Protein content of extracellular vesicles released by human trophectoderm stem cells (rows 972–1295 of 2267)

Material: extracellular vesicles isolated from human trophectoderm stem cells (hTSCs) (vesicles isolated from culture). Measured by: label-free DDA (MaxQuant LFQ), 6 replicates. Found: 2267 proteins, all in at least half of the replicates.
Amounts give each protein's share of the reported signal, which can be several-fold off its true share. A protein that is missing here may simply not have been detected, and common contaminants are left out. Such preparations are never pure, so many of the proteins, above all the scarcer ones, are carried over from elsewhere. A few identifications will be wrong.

| symbol | name | abundance (ppm) | annotated in |
| --- | --- | --- | --- |
| ATP6V1B2 | V-type proton ATPase subunit B, brain isoform | 97 | apical cell membrane and melanosome |
| DBNL | Drebrin-like protein | 97 | cytoplasm and cytoskeleton |
| PSMD7 | 26S proteasome non-ATPase regulatory subunit 7 | 97 |  |
| LRRC8A | Volume-regulated anion channel subunit LRRC8A | 97 | cell membrane and lysosome |
| BTN2A1 | Butyrophilin subfamily 2 member A1 | 96 | membrane |
| SRGAP2/SRGAP2B/SRGAP2C | SLIT-ROBO Rho GTPase-activating protein 2 | 96 | cell membrane and cell projection |
| DYNLRB1/DYNLRB2 | Dynein light chain roadblock-type 1 | 96 | cytoplasm and cytoskeleton |
| SNTB2 | Beta-2-syntrophin | 96 | membrane and cytoplasmic vesicle |
| CNRIP1 | CB1 cannabinoid receptor-interacting protein 1 | 96 |  |
| CDC42SE2 | CDC42 small effector protein 2 | 95 | cytoplasm and cytoskeleton |
| DYNC1LI2 | Cytoplasmic dynein 1 light intermediate chain 2 | 95 | cytoplasm and cytoskeleton |
| SLC7A5 | Large neutral amino acids transporter small subunit 1 | 95 | apical cell membrane and cell membrane |
| ARL6IP5 | PRA1 family protein 3 | 94 | endoplasmic reticulum and cell membrane |
| ARL8A | ADP-ribosylation factor-like protein 8A | 94 | late endosome membrane and lysosome |
| TNKS1BP1 | 182 kDa tankyrase-1-binding protein | 94 | nucleus and cytoplasm |
| PSD3 | PH and SEC7 domain-containing protein 3 | 94 | cell membrane and cell projection |
| CUL3 | Cullin-3 | 94 | nucleus and Golgi |
| EEA1 | Early endosome antigen 1 | 94 | cytoplasm and early endosome membrane |
| PALLD | Palladin | 94 | cytoplasm and cytoskeleton |
| AIMP2 | Aminoacyl tRNA synthase complex-interacting multifunctional protein 2 | 94 | cytoplasm and cytosol |
| PSMA3 | Proteasome subunit alpha type-3 | 93 | cytoplasm and nucleus |
| TUBA4A | Tubulin alpha-4A chain | 93 | cytoplasm and cytoskeleton |
| GYS1 | Glycogen [starch] synthase, muscle | 93 |  |
| SERPINB9 | Serpin B9 | 93 | cytoplasm |
| RPS15 | Small ribosomal subunit protein uS19 | 93 | cytoplasm |
| PFAS | Phosphoribosylformylglycinamidine synthase | 93 | cytoplasm |
| CCM2 | Cerebral cavernous malformations 2 protein | 92 | cytoplasm |
| PPP1CB | Serine/threonine-protein phosphatase PP1-beta catalytic subunit | 92 | cytoplasm and nucleus |
| GRHPR | Glyoxylate reductase/hydroxypyruvate reductase | 92 |  |
| VPS4B | Vacuolar protein sorting-associated protein 4B | 92 | late endosome membrane |
| PIP4K2B | Phosphatidylinositol 5-phosphate 4-kinase type-2 beta | 92 | endoplasmic reticulum and cell membrane |
| CAPG | Macrophage-capping protein | 92 | nucleus and cytoplasm |
| CRIP2 | Cysteine-rich protein 2 | 92 |  |
| DDX6 | Probable ATP-dependent RNA helicase DDX6 | 92 | cytoplasm and p-body |
| AFDN | Afadin | 92 | cell junction and adherens junction |
| SRC | Proto-oncogene tyrosine-protein kinase Src | 91 | cell membrane and mitochondrion |
| SEC22B | Vesicle-trafficking protein SEC22b | 91 | endoplasmic reticulum and Golgi |
| VAMP3 | Vesicle-associated membrane protein 3 | 91 | early endosome membrane and recycling endosome membrane |
| STK10 | Serine/threonine-protein kinase 10 | 91 | cell membrane |
| NRDC | Nardilysin | 91 | mitochondrion and cell projection |
| PGRMC1 | Membrane-associated progesterone receptor component 1 | 91 | microsome membrane and smooth endoplasmic reticulum membrane |
| MT-CO2 | Cytochrome c oxidase subunit 2 | 90 | mitochondrion |
| RIC8A | Chaperone Ric-8A | 90 | cytoplasm and cell cortex |
| RPL35A | Large ribosomal subunit protein eL33 | 90 | cytoplasm |
| CDV3 | Protein CDV3 homolog | 90 | cytoplasm |
| PRKAA1 | 5'-AMP-activated protein kinase catalytic subunit alpha-1 | 90 | cytoplasm and nucleus |
| RPS10/RPS10P5 | Small ribosomal subunit protein eS10 | 90 | cytoplasm and nucleus |
| GPC6 | Glypican-6 | 89 | cell membrane and secreted |
| CMPK1 | UMP-CMP kinase | 89 | nucleus and cytoplasm |
| SLC7A1 | High affinity cationic amino acid transporter 1 | 89 | cell membrane |
| PGM3 | Phosphoacetylglucosamine mutase | 89 |  |
| SAR1A | Small COPII coat GTPase SAR1A | 88 | endoplasmic reticulum and Golgi |
| STAM | Signal transducing adapter molecule 1 | 88 | cytoplasm and early endosome membrane |
| GPR176 | G-protein coupled receptor 176 | 88 | cell membrane |
| TTC7B | Tetratricopeptide repeat protein 7B | 88 | cytoplasm and cytosol |
| STAM2 | Signal transducing adapter molecule 2 | 88 | cytoplasm and early endosome membrane |
| PTPN1 | Tyrosine-protein phosphatase non-receptor type 1 | 88 | endoplasmic reticulum |
| LAMP1 | Lysosome-associated membrane glycoprotein 1 | 88 | lysosome and endosome membrane |
| TTLL12 | Tubulin--tyrosine ligase-like protein 12 | 87 | cytoplasm and midbody |
| PRMT1 | Protein arginine N-methyltransferase 1 | 87 | nucleus and nucleoplasm |
| ETFA | Electron transfer flavoprotein subunit alpha, mitochondrial | 87 | mitochondrion |
| RPS11 | Small ribosomal subunit protein uS17 | 87 | cytoplasm and nucleus |
| NUMB | Protein numb homolog | 87 | cell membrane and endosome membrane |
| SLK | STE20-like serine/threonine-protein kinase | 87 | cytoplasm |
| AKR1C1/AKR1C2 | Aldo-keto reductase family 1 member C1 | 87 | cytoplasm and cytosol |
| LRRC59 | Leucine-rich repeat-containing protein 59 | 86 | microsome membrane and endoplasmic reticulum |
| DNAJC13 | DnaJ homolog subfamily C member 13 | 86 | early endosome and early endosome membrane |
| DDT/DDTL | D-dopachrome decarboxylase | 86 | cytoplasm |
| COPS5 | COP9 signalosome complex subunit 5 | 86 | cytoplasm and cytosol |
| ANTXR1 | Anthrax toxin receptor 1 | 86 | cell membrane and cell projection |
| FARSA | Phenylalanine--tRNA ligase alpha subunit | 86 | cytoplasm |
| NAA15 | N-alpha-acetyltransferase 15, NatA auxiliary subunit | 86 | cytoplasm and nucleus |
| HUWE1 | E3 ubiquitin-protein ligase HUWE1 | 86 | cytoplasm and nucleus |
| PIP4K2C | Phosphatidylinositol 5-phosphate 4-kinase type-2 gamma | 86 | endoplasmic reticulum and cytoplasm |
| MYG1 | MYG1 exonuclease | 85 | nucleus and nucleoplasm |
| FARSB | Phenylalanine--tRNA ligase beta subunit | 85 | cytoplasm |
| AK1 | Adenylate kinase isoenzyme 1 | 85 | cytoplasm |
| RAB21 | Ras-related protein Rab-21 | 85 | endoplasmic reticulum and Golgi |
| NAP1L4 | Nucleosome assembly protein 1-like 4 | 84 | nucleus and cytoplasm |
| SLC29A1 | Equilibrative nucleoside transporter 1 | 84 | basolateral cell membrane and apical cell membrane |
| LRRC47 | Leucine-rich repeat-containing protein 47 | 84 |  |
| AP1B1 | AP-1 complex subunit beta-1 | 83 | Golgi and cytoplasmic vesicle |
| MVD | Diphosphomevalonate decarboxylase | 83 | cytoplasm |
| ASNS | Asparagine synthetase [glutamine-hydrolyzing] | 83 |  |
| HSD17B12 | Very-long-chain 3-oxoacyl-CoA reductase | 83 | endoplasmic reticulum |
| ABCF2 | ATP-binding cassette sub-family F member 2 | 83 |  |
| C1QBP | Complement component 1 Q subcomponent-binding protein, mitochondrial | 83 | mitochondrion and nucleus |
| HGS | Hepatocyte growth factor-regulated tyrosine kinase substrate | 82 | cytoplasm and early endosome membrane |
| ANXA3 | Annexin A3 | 82 |  |
| HRH1 | Histamine H1 receptor | 82 | cell membrane |
| PPP2R5E | Serine/threonine-protein phosphatase 2A 56 kDa regulatory subunit epsilon isoform | 82 | cytoplasm |
| NOMO3/NOMO2 | BOS complex subunit NOMO3 | 82 | endoplasmic reticulum |
| EMC1 | ER membrane protein complex subunit 1 | 82 | endoplasmic reticulum |
| VTA1 | Vacuolar protein sorting-associated protein VTA1 homolog | 82 | cytoplasm and endosome membrane |
| HERC4 | Probable E3 ubiquitin-protein ligase HERC4 | 81 | cytoplasm and cytosol |
| CCDC80 | Coiled-coil domain-containing protein 80 | 81 | secreted and extracellular space |
| RELL1 | RELT-like protein 1 | 81 | cell membrane |
| LAMA4 | Laminin subunit alpha-4 | 81 | secreted and extracellular space |
| GALK1 | Galactokinase | 81 |  |
| SCAMP2 | Secretory carrier-associated membrane protein 2 | 81 | Golgi and recycling endosome membrane |
| COPE | Coatomer subunit epsilon | 81 | cytoplasm and Golgi |
| DLST | Dihydrolipoyllysine-residue succinyltransferase component of 2-oxoglutarate dehydrogenase complex, mitochondrial | 81 | mitochondrion and nucleus |
| TMOD3 | Tropomodulin-3 | 81 | cytoplasm and cytoskeleton |
| ABCF1 | ATP-binding cassette sub-family F member 1 | 81 | cytoplasm and nucleus |
| LRRC1 | Leucine-rich repeat-containing protein 1 | 80 | cytoplasm and membrane |
| BAIAP2 | BAR/IMD domain-containing adapter protein 2 | 80 | cytoplasm and membrane |
| MINK1 | Misshapen-like kinase 1 | 80 | cytoplasm and postsynaptic density |
| PARD3 | Partitioning defective 3 homolog | 80 | cytoplasm and endomembrane system |
| DAB2 | Disabled homolog 2 | 80 | cytoplasm and cytoplasmic vesicle |
| DCTN4 | Dynactin subunit 4 | 80 | cytoplasm and cytoskeleton |
| FRMD8 | FERM domain-containing protein 8 | 80 | cytoplasm and cytosol |
| TAOK1 | Serine/threonine-protein kinase TAO1 | 79 | cytoplasm |
| BCAT1 | Branched-chain-amino-acid aminotransferase, cytosolic | 79 | cytoplasm |
| ATP5PD | ATP synthase peripheral stalk subunit d, mitochondrial | 79 | mitochondrion |
| CKAP5 | Cytoskeleton-associated protein 5 | 79 | cytoplasm and cytoskeleton |
| SLC20A1 | Sodium-dependent phosphate transporter 1 | 79 | cell membrane |
| DUSP3 | Dual specificity protein phosphatase 3 | 79 | nucleus and cytoplasm |
| CCNY | Cyclin-Y | 79 | cell membrane and nucleus |
| PDXK | Pyridoxal kinase | 79 | cytoplasm and cytosol |
| TBC1D10B | TBC1 domain family member 10B | 79 | cytoplasm and cell membrane |
| CLIP1 | CAP-Gly domain-containing linker protein 1 | 78 | cytoplasm and cytoskeleton |
| BZW1 | eIF5-mimic protein 2 | 78 |  |
| IGF2BP3 | Insulin-like growth factor 2 mRNA-binding protein 3 | 78 | nucleus and cytoplasm |
| CUL2 | Cullin-2 | 78 | nucleus |
| BOLA2 | BolA-like protein 2 | 78 | cytoplasm and nucleus |
| BCAP31 | B-cell receptor-associated protein 31 | 77 | endoplasmic reticulum |
| ALDH7A1 | Alpha-aminoadipic semialdehyde dehydrogenase | 77 | cytoplasm and cytosol |
| AKAP12 | A-kinase anchor protein 12 | 77 | cytoplasm and cell cortex |
| ARCN1 | Coatomer subunit delta | 77 | cytoplasm and Golgi |
| ATXN10 | Ataxin-10 | 77 | cytoplasm and perinuclear region |
| ERLIN2 | Erlin-2 | 77 | endoplasmic reticulum |
| ME1 | NADP-dependent malic enzyme | 77 | cytoplasm |
| HSPA2 | Heat shock-related 70 kDa protein 2 | 77 | cytoplasm and cytoskeleton |
| RIT1 | GTP-binding protein Rit1 | 76 | cell membrane |
| SYTL2 | Synaptotagmin-like protein 2 | 76 | cytoplasm and cell membrane |
| SCRN1 | Secernin-1 | 76 | cytoplasm |
| ELMO2 | Engulfment and cell motility protein 2 | 76 | cytoplasm and cytosol |
| DOCK7 | Dedicator of cytokinesis protein 7 | 76 | cell projection and axon |
| ACO2 | Aconitate hydratase, mitochondrial | 76 | mitochondrion |
| NXN | Nucleoredoxin | 75 | cytoplasm and cytosol |
| DDAH2 | Putative hydrolase DDAH2 | 75 | cytoplasm and mitochondrion |
| LIMS1/LIMS2 | LIM and senescent cell antigen-like-containing domain protein 1 | 75 | cell junction and focal adhesion |
| ACADVL | Very long-chain specific acyl-CoA dehydrogenase, mitochondrial | 75 | mitochondrion |
| COPS3 | COP9 signalosome complex subunit 3 | 75 | cytoplasm and nucleus |
| PRKAR2A | cAMP-dependent protein kinase type II-alpha regulatory subunit | 75 | cytoplasm and cell membrane |
| DAG1 | Dystroglycan 1 | 74 | secreted and extracellular space |
| TAPBP | Tapasin | 74 | endoplasmic reticulum |
| SQSTM1 | Sequestosome-1 | 74 | cytoplasmic vesicle and autophagosome |
| NUDC | Nuclear migration protein nudC | 74 | cytoplasm and cytoskeleton |
| LHFPL2 | LHFPL tetraspan subfamily member 2 protein | 74 | membrane |
| CAP2 | Adenylyl cyclase-associated protein 2 | 73 | cell membrane |
| PDCD5 | Programmed cell death protein 5 | 73 |  |
| GCLM | Glutamate--cysteine ligase regulatory subunit | 73 |  |
| MARK3 | MAP/microtubule affinity-regulating kinase 3 | 73 | cell membrane and cell projection |
| RRBP1 | Ribosome-binding protein 1 | 73 | endoplasmic reticulum |
| PSMA4 | Proteasome subunit alpha type-4 | 73 | cytoplasm and nucleus |
| EFNB1 | Ephrin-B1 | 73 | cell membrane and membrane raft |
| ACSL3 | Fatty acid CoA ligase Acsl3 | 73 | mitochondrion and peroxisome |
| CCDC50 | Coiled-coil domain-containing protein 50 | 73 | cytoplasm |
| TRIM25 | E3 ubiquitin/ISG15 ligase TRIM25 | 72 | cytoplasm and stress granule |
| ATP13A3 | Polyamine-transporting ATPase 13A3 | 72 | recycling endosome membrane and early endosome membrane |
| KPNA4 | Importin subunit alpha-3 | 72 | cytoplasm and nucleus |
| EXOC4 | Exocyst complex component 4 | 72 | midbody and midbody ring |
| PDLIM7 | PDZ and LIM domain protein 7 | 72 | cytoplasm and cytoskeleton |
| SBDS | Ribosome maturation protein SBDS | 72 | cytoplasm and nucleus |
| PITPNA | Phosphatidylinositol transfer protein alpha isoform | 72 | cytoplasm and nucleus |
| GSDME | Gasdermin-E | 72 | cell membrane and cytoplasm |
| ARPC1B | Actin-related protein 2/3 complex subunit 1B | 72 | cytoplasm and cytoskeleton |
| LANCL1 | Glutathione S-transferase LANCL1 | 72 | cytoplasm and cell membrane |
| MACROH2A1 | Core histone macro-H2A.1 | 72 | nucleus and chromosome |
| SMS | Spermine synthase | 72 |  |
| DDB1 | DNA damage-binding protein 1 | 72 | cytoplasm and nucleus |
| EIF2S2 | Eukaryotic translation initiation factor 2 subunit 2 | 72 | cytoplasm and cytosol |
| PCNA | Proliferating cell nuclear antigen | 71 | nucleus |
| EIF4H | Eukaryotic translation initiation factor 4H | 71 | cytoplasm and perinuclear region |
| MAGED2 | Melanoma-associated antigen D2 | 71 |  |
| SSR1 | Translocon-associated protein subunit alpha | 71 | endoplasmic reticulum |
| SEMA3C | Semaphorin-3C | 71 | secreted |
| RTRAF | RNA transcription, translation and transport factor protein | 71 | nucleus and cytoplasm |
| CUL1 | Cullin-1 | 71 |  |
| STUB1 | E3 ubiquitin-protein ligase CHIP | 71 | cytoplasm and nucleus |
| PDIA5 | Protein disulfide-isomerase A5 | 71 | endoplasmic reticulum |
| ARPC5L | Actin-related protein 2/3 complex subunit 5-like protein | 71 | cytoplasm and cytoskeleton |
| ELOC | Elongin-C | 70 | nucleus |
| STK38 | Serine/threonine-protein kinase 38 | 70 | nucleus and cytoplasm |
| GRB2 | Growth factor receptor-bound protein 2 | 70 | nucleus and cytoplasm |
| PHLDA1 | Pleckstrin homology-like domain family A member 1 | 70 | cytoplasm and cytoplasmic vesicle |
| IDE | Insulin-degrading enzyme | 70 | cytoplasm and cytosol |
| NAPG | Gamma-soluble NSF attachment protein | 70 | membrane and Golgi |
| ERGIC1 | Endoplasmic reticulum-Golgi intermediate compartment protein 1 | 70 | endoplasmic reticulum and Golgi |
| CRKL | Crk-like protein | 70 |  |
| SSBP1 | Single-stranded DNA-binding protein, mitochondrial | 70 | mitochondrion |
| PSMB5 | Proteasome subunit beta type-5 | 70 | cytoplasm and nucleus |
| SYPL1 | Synaptophysin-like protein 1 | 70 | cytoplasmic vesicle membrane and melanosome |
| NSFL1C | NSFL1 cofactor p47 | 69 | nucleus and Golgi |
| NPC1 | NPC intracellular cholesterol transporter 1 | 69 | late endosome membrane and lysosome |
| CDK1 | Cyclin-dependent kinase 1 | 69 | nucleus and cytoplasm |
| UCHL3 | Ubiquitin carboxyl-terminal hydrolase isozyme L3 | 69 | cytoplasm |
| FABP5 | Fatty acid-binding protein 5 | 69 | cytoplasm and nucleus |
| ARHGEF7 | Rho guanine nucleotide exchange factor 7 | 69 | cell junction and focal adhesion |
| PHLDB1 | Pleckstrin homology-like domain family B member 1 | 69 |  |
| ADSS2 | Adenylosuccinate synthetase isozyme 2 | 69 | cytoplasm and mitochondrion |
| CUL5 | Cullin-5 | 68 | nucleus |
| COL4A2 | Collagen alpha-2(IV) chain | 68 | secreted and extracellular space |
| TIGAR | Fructose-2,6-bisphosphatase TIGAR | 68 | cytoplasm and nucleus |
| DCUN1D3 | DCN1-like protein 3 | 68 | cell membrane and cytoplasm |
| SLIT2 | Slit homolog 2 protein | 68 | secreted |
| CHRM2 | Muscarinic acetylcholine receptor M2 | 68 | cell membrane and postsynaptic cell membrane |
| STX12 | Syntaxin-12 | 68 | endosome membrane and Golgi |
| COL4A1 | Collagen alpha-1(IV) chain | 68 | secreted and extracellular space |
| UMPS | Uridine 5'-monophosphate synthase | 68 |  |
| TSPAN15 | Tetraspanin-15 | 68 | cell membrane and late endosome membrane |
| OSBPL3 | Oxysterol-binding protein-related protein 3 | 68 | endoplasmic reticulum and cytoplasm |
| PLCB4 | 1-phosphatidylinositol 4,5-bisphosphate phosphodiesterase beta-4 | 67 | cell membrane |
| YBX3 | Y-box-binding protein 3 | 67 | cytoplasm and nucleus |
| PRPS2 | Ribose-phosphate pyrophosphokinase 2 | 67 |  |
| TUBA1C | Tubulin alpha-1C chain | 67 | cytoplasm and cytoskeleton |
| COLGALT1 | Procollagen galactosyltransferase 1 | 67 | endoplasmic reticulum |
| NANS | N-acetylneuraminate-9-phosphate synthase | 67 |  |
| ANKRD13A | Ankyrin repeat domain-containing protein 13A | 67 | cell membrane and late endosome |
| MOGS | Mannosyl-oligosaccharide glucosidase | 67 | endoplasmic reticulum |
| SRP72 | Signal recognition particle subunit SRP72 | 67 | cytoplasm and endoplasmic reticulum |
| BAG3 | BAG family molecular chaperone regulator 3 | 67 | nucleus and cytoplasm |
| PLOD3 | Multifunctional procollagen lysine hydroxylase and glycosyltransferase LH3 | 67 | rough endoplasmic reticulum and endoplasmic reticulum |
| IFIT3 | Interferon-induced protein with tetratricopeptide repeats 3 | 66 | cytoplasm and mitochondrion |
| RRM1 | Ribonucleoside-diphosphate reductase large subunit | 66 | cytoplasm |
| PRKCA | Protein kinase C alpha type | 66 | cytoplasm and cell membrane |
| MRC2 | C-type mannose receptor 2 | 66 | membrane |
| COPS6 | COP9 signalosome complex subunit 6 | 66 | nucleus and cytoplasm |
| NCEH1 | Neutral cholesterol ester hydrolase 1 | 66 | cell membrane and microsome |
| COX5A | Cytochrome c oxidase subunit 5A, mitochondrial | 66 | mitochondrion |
| ATP5PO | ATP synthase peripheral stalk subunit OSCP, mitochondrial | 66 | mitochondrion |
| COL3A1 | Collagen alpha-1(III) chain | 66 | secreted and extracellular space |
| MCTS1/MCTS2 | Malignant T-cell-amplified sequence 1 | 66 | cytoplasm |
| ADSL | Adenylosuccinate lyase | 65 |  |
| ROCK2 | Rho-associated protein kinase 2 | 65 | cytoplasm and cell membrane |
| PPP1R12A | Protein phosphatase 1 regulatory subunit 12A | 65 | cytoplasm and cytoskeleton |
| RPS6KA3 | Ribosomal protein S6 kinase alpha-3 | 65 | nucleus and cytoplasm |
| IPO4 | Importin-4 | 65 | cytoplasm and nucleus |
| ALDH2 | Aldehyde dehydrogenase, mitochondrial | 65 | mitochondrion |
| KPNA6/KPNA5 | Importin subunit alpha-7 | 65 |  |
| COL5A2 | Collagen alpha-2(V) chain | 64 | secreted and extracellular space |
| ATP6V0D1 | V-type proton ATPase subunit d 1 | 64 | membrane and lysosome |
| SLC1A4 | Neutral amino acid transporter A | 64 | membrane and melanosome |
| IST1 | IST1 homolog | 64 | cytoplasmic vesicle and cytoplasm |
| PGRMC2 | Membrane-associated progesterone receptor component 2 | 64 | membrane and nucleus |
| USP9X | Ubiquitin carboxyl-terminal hydrolase 9X | 64 | cytoplasm and cytosol |
| EXOC2 | Exocyst complex component 2 | 64 | midbody and midbody ring |
| HNRNPA2B1 | Heterogeneous nuclear ribonucleoproteins A2/B1 | 64 | nucleus and nucleoplasm |
| RTCA | RNA 3'-terminal phosphate cyclase | 64 | nucleus and nucleoplasm |
| QPRT | Nicotinate-nucleotide pyrophosphorylase [carboxylating] | 64 |  |
| ARHGEF1 | Rho guanine nucleotide exchange factor 1 | 63 | cytoplasm and membrane |
| PIP4K2A | Phosphatidylinositol 5-phosphate 4-kinase type-2 alpha | 63 | cell membrane and nucleus |
| ABCA1 | Phospholipid-transporting ATPase ABCA1 | 63 | cell membrane and endosome |
| RASA2 | Ras GTPase-activating protein 2 | 63 | cytoplasm and perinuclear region |
| GSS | Glutathione synthetase | 62 |  |
| TSPAN14 | Tetraspanin-14 | 62 | cell membrane |
| RPL30 | Large ribosomal subunit protein eL30 | 62 | cytoplasm |
| GBP1 | Guanylate-binding protein 1 | 62 | cytoplasmic vesicle membrane and Golgi |
| STX7 | Syntaxin-7 | 62 | early endosome membrane |
| BTN3A3 | Butyrophilin subfamily 3 member A3 | 62 | cell membrane |
| MAP2K1 | Dual specificity mitogen-activated protein kinase kinase 1 | 62 | cytoplasm and cytoskeleton |
| BANF1 | Barrier-to-autointegration factor | 62 | nucleus and chromosome |
| PLD3 | 5'-3' exonuclease PLD3 | 62 | endoplasmic reticulum and lysosome |
| RAB31 | Ras-related protein Rab-31 | 62 | Golgi and early endosome |
| AP1G1 | AP-1 complex subunit gamma-1 | 62 | Golgi and cytoplasmic vesicle |
| AP3D1 | AP-3 complex subunit delta-1 | 62 | cytoplasm and Golgi |
| SLC25A5 | ADP/ATP translocase 2 | 62 | mitochondrion and membrane |
| LRRC57 | Leucine-rich repeat-containing protein 57 | 62 | membrane |
| PSMB8 | Proteasome subunit beta type-8 | 61 | cytoplasm and nucleus |
| CNN3 | Calponin-3 | 61 |  |
| PIN1 | Peptidyl-prolyl cis-trans isomerase NIMA-interacting 1 | 61 | nucleus and cytoplasm |
| MYL9 | Myosin regulatory light polypeptide 9 | 61 | cytoplasm and cytoskeleton |
| SFXN3 | Sideroflexin-3 | 61 | mitochondrion |
| ADCY9 | Adenylate cyclase type 9 | 61 | cell membrane |
| MLEC | Malectin | 61 | endoplasmic reticulum |
| PSMD8 | 26S proteasome non-ATPase regulatory subunit 8 | 61 |  |
| TM9SF1 | Transmembrane 9 superfamily member 1 | 61 | lysosome and cytoplasmic vesicle |
| IKBIP | Inhibitor of nuclear factor kappa-B kinase-interacting protein | 61 | endoplasmic reticulum |
| FLII | Protein flightless-1 homolog | 61 | nucleus and cytoplasm |
| PTPN13 | Tyrosine-protein phosphatase non-receptor type 13 | 60 | cytoplasm and cytoskeleton |
| PRKAG1 | 5'-AMP-activated protein kinase subunit gamma-1 | 60 |  |
| LMO7 | LIM domain only protein 7 | 60 |  |
| GLOD4 | Glyoxalase domain-containing protein 4 | 60 | mitochondrion |
| MTCH2 | Mitochondrial carrier homolog 2 | 60 | mitochondrion |
| SERPINB1 | Leukocyte elastase inhibitor | 60 | secreted and cytoplasm |
| GNA12 | Guanine nucleotide-binding protein subunit alpha-12 | 60 | cell membrane and lateral cell membrane |
| SH3BGRL | Adapter SH3BGRL | 59 | cytoplasm and cytosol |
| EFL1 | Elongation factor-like GTPase 1 | 59 |  |
| GMFB | Glia maturation factor beta | 59 |  |
| IQGAP3 | Ras GTPase-activating-like protein IQGAP3 | 59 |  |
| SNX17 | Sorting nexin-17 | 59 | cytoplasm and early endosome |
| STOML2 | Stomatin-like protein 2, mitochondrial | 59 | cell membrane and mitochondrion |
| TSN | Translin | 59 | cytoplasm and nucleus |
| COL1A2 | Collagen alpha-2(I) chain | 59 | secreted and extracellular space |
| ATP6V0A1 | V-type proton ATPase 116 kDa subunit a 1 | 59 | cytoplasmic vesicle and clathrin-coated vesicle membrane |
| NID1 | Nidogen-1 | 59 | secreted and extracellular space |
| LSS | Lanosterol synthase | 58 | endoplasmic reticulum |
| CTSD | Cathepsin D | 58 | lysosome and melanosome |
| ECPAS | Proteasome adapter and scaffold protein ECM29 | 58 | endoplasmic reticulum and endosome |
| TOM1L2 | TOM1-like protein 2 | 58 |  |
| GET3 | ATPase GET3 | 58 | cytoplasm and endoplasmic reticulum |
| PPP2R5D | Serine/threonine-protein phosphatase 2A 56 kDa regulatory subunit delta isoform | 58 | cytoplasm and nucleus |
| UBE2K | Ubiquitin-conjugating enzyme E2 K | 58 | cytoplasm |
| COPS8 | COP9 signalosome complex subunit 8 | 58 | cytoplasm and nucleus |
| MYH6 | Myosin-6 | 58 | cytoplasm and myofibril |
| SLC5A6 | Sodium-dependent multivitamin transporter | 58 | cell membrane and apical cell membrane |
| NHERF1 | Na(+)/H(+) exchange regulatory cofactor NHE-RF1 | 58 | cytoplasm and apical cell membrane |
| ATP11C | Phospholipid-transporting ATPase IG | 58 | cell membrane and endoplasmic reticulum |
| MTOR | Serine/threonine-protein kinase mTOR | 58 | lysosome and endoplasmic reticulum |
| NAA10 | N-alpha-acetyltransferase 10 | 58 | cytoplasm and nucleus |
| SNX3 | Sorting nexin-3 | 58 | early endosome and cytoplasmic vesicle |
| FXR1 | RNA-binding protein FXR1 | 58 | cytoplasm and cytoplasmic ribonucleoprotein granule |
| RPS4Y1 | Small ribosomal subunit protein eS4, Y isoform 1 | 57 |  |
| DNAJA2 | DnaJ homolog subfamily A member 2 | 57 | membrane |
| PSMD4 | 26S proteasome non-ATPase regulatory subunit 4 | 57 |  |
| UQCRC1 | Cytochrome b-c1 complex subunit 1, mitochondrial | 57 | mitochondrion |
| DNAJB1 | DnaJ homolog subfamily B member 1 | 57 | cytoplasm and nucleus |
| ACVR1 | Activin receptor type-1 | 57 | membrane |
| SELENBP1 | Methanethiol oxidase | 57 | nucleus and cytoplasm |
| IPO9 | Importin-9 | 56 | cytoplasm and nucleus |
| ENAH | Protein enabled homolog | 56 | cytoplasm and cytoskeleton |
| SEC24C | Protein transport protein Sec24C | 56 | cytoplasmic vesicle and copii-coated vesicle membrane |
| SBF1 | Myotubularin-related protein 5 | 56 | cytoplasm and perinuclear region |